# Asiatic acid

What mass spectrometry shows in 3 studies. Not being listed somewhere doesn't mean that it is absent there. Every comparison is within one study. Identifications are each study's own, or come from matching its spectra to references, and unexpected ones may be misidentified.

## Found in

* fruit (Eriobotrya japonica)	1 study
* fruit (Prunus armeniaca)	1 study

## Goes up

* infested gallery phloem vs adjacent uninfested phloem [phloem of green ash (Fraxinus pennsylvanica) trees infested by emerald ash borer, sampled in a natural forest]: 13x (n=4)